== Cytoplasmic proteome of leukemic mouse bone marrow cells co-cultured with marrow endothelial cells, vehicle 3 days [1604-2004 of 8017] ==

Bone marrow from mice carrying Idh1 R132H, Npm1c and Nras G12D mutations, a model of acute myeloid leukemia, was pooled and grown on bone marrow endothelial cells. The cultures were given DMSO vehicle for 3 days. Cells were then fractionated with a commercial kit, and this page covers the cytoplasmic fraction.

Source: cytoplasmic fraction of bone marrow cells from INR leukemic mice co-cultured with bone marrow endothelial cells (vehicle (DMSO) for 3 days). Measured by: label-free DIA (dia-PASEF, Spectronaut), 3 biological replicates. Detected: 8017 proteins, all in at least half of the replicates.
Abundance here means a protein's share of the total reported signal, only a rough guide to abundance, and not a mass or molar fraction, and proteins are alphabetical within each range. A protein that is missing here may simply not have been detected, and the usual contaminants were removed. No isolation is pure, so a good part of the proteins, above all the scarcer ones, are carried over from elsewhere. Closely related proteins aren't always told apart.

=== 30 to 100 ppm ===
  Aarsd1
  Acap1
  Acin1
  Acox1
  Add1
  Adissp
  Ado
  Ago1
  Ahsa2
  Akap8
  Akr1c13
  Alad
  Alkbh5
  Alkbh6
  Anapc1
  Anapc2
  Anapc4
  Anapc5
  Ankfy1
  Ankrd17
  Ankrd44
  Anks1a
  Anpep
  Ap1m2
  Ap2a2
  Ap3m1
  Apaf1
  Appl1
  Arf6
  Arfgap2
  Arfip1
  Arhgap15
  Arl6ip5
  Armt1
  Arrb2
  Arsb
  Ascc3
  Aspscr1
  Atg7
  Atl3
  Atp1a3
  Atp1b3
  Babam2
  Bag1
  Bloc1s2
  Bod1l
  Bpnt1
  Brcc3
  Brk1
  Calu
  Cand2
  Card9
  Carm1
  Carnmt1
  Casp6
  Cavin3
  Cbr1
  Cbx5
  Ccdc12
  Ccdc124
  Ccdc25
  Ccdc6
  Ccs
  Cdc123
  Cdc16
  Cdc23
  Cdc73
  Cdk11b
  Celf1
  Cep170
  Chlsn
  Chmp1a
  Chmp2a
  Chmp3
  Chmp4c
  Ciao2a
  Cirbp
  Cks2
  Clasp1
  Clk1
  Cmas
  Cmpk2
  Cmtr1
  Cnot9
  Cnpy2
  Cobll1
  Cog5
  Cog7
  Commd3
  Cpne2
  Cpsf1
  Cpsf3
  Crk
  Cryz
  Csnk2a2
  Ctla2a
  Ctnna1
  Cul4b
  Cyb5r3
  Cyth1
  Dazap1
  Dcaf7
  Dcun1d5
  Dcxr
  Ddx20
  Def6
  Dennd4c
  Denr
  Dhx29
  Dhx30
  Dhx36
  Dis3l2
  Dld
  Dnaaf10
  Dnajb6
  Dnajc7
  Dnph1
  Dock10
  Dock11
  Dohh
  Dpcd
  Dph5
  Dus3l
  Dync1i2
  Dynll1
  Dynlt1
  Ech1
  Edc4
  Eef1a2
  Egln1
  Ehd1
  Eif2b2
  Eipr1
  Elac2
  Eny2
  Erg
  Esr1
  Etfa
  Etfb
  Exoc4
  Exosc8
  Fam98a
  Flnc
  Fmr1
  Fn3krp
  Fntb
  Fto
  Fubp1
  Fyb1
  Gak
  Gemin7
  Gga1
  Gga2
  Gins3
  Gmfb
  Gmip
  Gmpr2
  Gnl1
  Gnpda2
  Gorasp2
  Grpel1
  Grwd1
  Gstz1
  Gtf2e2
  Haao
  Hbs1l
  Hdac10
  Hddc2
  Hdgfl2
  Heatr3
  Hectd1
  Helb
  Herc4
  Hexb
  Hirip3
  Hspa12b
  Hspbap1
  Hspbp1
  Htatsf1
  Hyou1
  Iah1
  Icam2
  Idh3a
  Ift140
  Igf2bp2
  Ilf3
  Inpp5b
  Ints11
  Ipo11
  Iws1
  Katna1
  Kdm3b
  Kdm4c
  Kdm5c
  Keap1
  Kif15
  Kifc1
  Klc1
  Kntc1
  Kpna6
  Kyat3
  Lamp2
  Larp4
  Lipe
  Lnpep
  Lpp
  Lsm1
  Ltn1
  Lyar
  Lzic
  Man2b1
  Map1b
  Map2k4
  Map3k4
  Mcm8
  Mki67
  Mpp1
  Msi2
  Naga
  Nagk
  Nck1
  Nelfcd
  Nemf
  Niban1
  Nle1
  Nob1
  Nol9
  Nop16
  Nos3
  Nrbp1
  Nucb1
  Nudt9
  Nup214
  Nup50
  Obi1
  Oxct1
  Oxr1
  Parp3
  Pcyt2
  Pdcl3
  Pde12
  Pde6d
  Pdlim1
  Pea15
  Pef1
  Pelp1
  Pes1
  Pfkfb4
  Phf5a
  Picalm
  Pih1d1
  Pik3r4
  Pin4
  Pip4k2a
  Pld4
  Plin2
  Pno1
  Pnpo
  Pola2
  Pold2
  Pold3
  Polr1c
  Polr2a
  Polr2c
  Ppie
  Ppil2
  Ppm1a
  Ppp1r14b
  Ppp1r21
  Ppp2r5a
  Ppp2r5e
  Ppp4r3a
  Pqbp1
  Prkaca
  Prkcsh
  Prmt3
  Prorsd1
  Prrc2a
  Psap
  Psme4
  Psmf1
  Psmg4
  Ptgr2
  Pum1
  Pum3
  Pus1
  Pus10
  Pwp1
  Q8C5K5 Uncharacterized protein CXorf38 homolog
  Rab10
  Rab14
  Rab18
  Rab2a
  Rab6a
  Rabl6
  Rae1
  Ramac
  Ranbp9
  Rap1a
  Rapgef2
  Rasgrp2
  Rbbp4
  Rbm10
  Rbm12
  Rbm25
  Reps1
  Rheb
  Ripor1
  Rnf20
  Rnf214
  Rnps1
  Rock2
  Rpap3
  Rragc
  Rsrc2
  Rtf1
  Rwdd1
  Saal1
  Sar1b
  Sbf1
  Scaf8
  Scfd1
  Sec23a
  Septin1
  Setd3
  Sf3b4
  Sf3b5
  Sh3glb1
  Skic2
  Skic3
  Slc3a2
  Smap2
  Smarcc1
  Smc3
  Snrnp40
  Sp100
  Specc1
  Spn
  Sra1
  Srp9
  Stat2
  Stau1
  Stub1
  Sumo1
  Surf4
  Sympk
  Synpo
  Tacc3
  Taok1
  Taok3
  Tbc1d13
  Tbc1d17
  Tbc1d9b
  Tbl1xr1
  Thumpd3
  Thyn1
  Tial1
  Timm13
  Tle3
  Tmed9
  Tmem205
  Tollip
  Tom1
  Tpp1
  Tradd
  Trappc6b
  Trim25
  Trmt5
  Trmt6
  Tsc22d4
  Tsr2
  Tubgcp3
  Txndc5
  Txndc9
  Uba5
  Ube2c
  Ube2h
  Ube2o
  Ube2v2
  Ube2z
  Ubr5
  Ubxn6
  Ubxn7
  Uck2
  Uggt1
  Usp25
  Usp8
  Vac14
  Vcpip1
  Vma22
  Vps13c
  Vps26b
  Vps36
  Vps37c
  Wdhd1
  Wdr12
  Wdr5
  Wipi2
  Zcchc8
  Zfr
  Znf622